# PRMT7, Protein arginine N-methyltransferase 7, Trypanosoma brucei

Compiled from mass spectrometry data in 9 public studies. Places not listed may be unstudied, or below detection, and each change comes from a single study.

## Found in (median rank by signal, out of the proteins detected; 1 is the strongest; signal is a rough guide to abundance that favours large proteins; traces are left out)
bloodstream form	rank 960 of 3900 (1 study)
bloodstream-form parasites (Trypanosoma brucei brucei with Mus musculus)	rank 1400 of 5300 (1 study)
cultured cells	rank 1600 of 3500 (7 studies, 970 to 2600)